## Clostridioides difficile rsbV (Anti-sigma factor antagonist) [Q18C94]

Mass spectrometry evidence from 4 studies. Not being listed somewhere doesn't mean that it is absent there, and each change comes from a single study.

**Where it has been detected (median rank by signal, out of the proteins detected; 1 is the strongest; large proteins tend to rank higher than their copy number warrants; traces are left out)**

* cultured cells (Clostridioides difficile with Agathobacter rectalis); #760 of 1700 (1 study)
* cultured cells; #720 of 1600 (3 studies, 260 to 940)

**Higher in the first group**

* spores of Clostridioides difficile 630 vs vegetative cells of Clostridioides difficile 630 grown in culture | spores vs vegetative cells | 3.6x (n=3)